Title: Thiamine pyrophosphate protein TPP binding domain protein (ZMO0687) in Zymomonas mobilis

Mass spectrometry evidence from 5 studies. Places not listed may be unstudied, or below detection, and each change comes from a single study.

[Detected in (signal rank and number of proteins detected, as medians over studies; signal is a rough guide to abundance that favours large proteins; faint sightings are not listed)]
  cultured cells  no. 80 of 1500 (5 studies, 57 to 390)

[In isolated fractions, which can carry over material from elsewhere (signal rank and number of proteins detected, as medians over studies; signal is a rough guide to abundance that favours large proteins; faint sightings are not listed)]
  cultured cells, culture medium  no. 84 of 1200 (1 study)

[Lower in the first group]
  cell pellets of Zymomonas mobilis ZM4 expressing Caulobacter crescentus glycosyl hydrolase GH3; cellobiose-adapted growth vs glucose growth: 3.2-fold (n=3)
  extracellular fraction (culture supernatant) of Zymomonas mobilis ZM4 expressing Caulobacter crescentus glycosyl hydrolase GH3; cellobiose-adapted growth vs glucose growth: 4.3-fold (n=3)
  extracellular fraction (culture supernatant) of Zymomonas mobilis ZM4 expressing Caulobacter crescentus glycosyl hydrolase GH3; sucrose-adapted growth vs glucose growth: 1.6-fold (n=3)
  Zymomonas mobilis ZM4 cells grown in rich medium with glucose; aerobic vs anaerobic growth, rich medium, growth phase: 2.9-fold (n=3)
  Zymomonas mobilis ZM4 cells grown in rich medium with glucose; aerobic vs anaerobic growth, rich medium, stationary phase: 3.5-fold (n=3)
  Zymomonas mobilis ZM4 cultures grown anaerobically; 0.3 M ethanol vs untreated minimal medium: 3.7-fold (n=3)
  Zymomonas mobilis ZM4 cultures grown anaerobically; 0.6 M ethanol vs untreated minimal medium: 3.6-fold (n=3)
  Zymomonas mobilis ZM4 cultures grown anaerobically; 0.8 M ethanol vs untreated minimal medium: 3.4-fold (n=3)
  Zymomonas mobilis ZM4 cultures grown anaerobically; 0.1 M isobutanol vs untreated minimal medium: 1.8-fold (n=4)
  Zymomonas mobilis ZM4 cultures grown anaerobically; 0.15 M isobutanol vs untreated minimal medium: 1.9-fold (n=4)